**Paw skin sphingolipids after returning serine/glycine-depleted mice to a control diet**

Aged male C57BL/6J mice were kept on a diet lacking serine and glycine. Some were then returned to the standard control diet for four months, while others stayed on the depleted diet, and sphingolipids in paw skin were measured with a targeted panel. Serine deficiency makes serine palmitoyltransferase use alanine, which produces 1-deoxysphingolipids, so restoring dietary serine should reduce them.

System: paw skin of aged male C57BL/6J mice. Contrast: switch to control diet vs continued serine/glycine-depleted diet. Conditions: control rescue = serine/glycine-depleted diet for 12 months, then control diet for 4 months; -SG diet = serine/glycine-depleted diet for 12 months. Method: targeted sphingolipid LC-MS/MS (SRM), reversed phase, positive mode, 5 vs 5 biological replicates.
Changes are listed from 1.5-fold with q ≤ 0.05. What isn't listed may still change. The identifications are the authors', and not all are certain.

Of 35 compounds compared, 1 was higher and 4 lower in “control rescue” than in “-SG diet”.

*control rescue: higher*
- Cer 18:1;O2/18:1; 2.1x, 5/5 agree

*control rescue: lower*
- Cer 18:0;O/18:0; 2.2x, 5/5 agree
- 1-Deoxysphinganine; 2.2x, 5/5 agree
- Cer 18:0;O/22:0; 2.1x, 5/5 agree
- Cer 18:0;O/20:0; 1.8x, 5/5 agree

1-Deoxysphinganine and three 1-deoxydihydroceramides are lower after the switch back to the control diet. This indicates that the accumulation of these lipids in skin reverses once serine and glycine are restored. One canonical ceramide, Cer 18:1;O2/18:1, rises at the same time.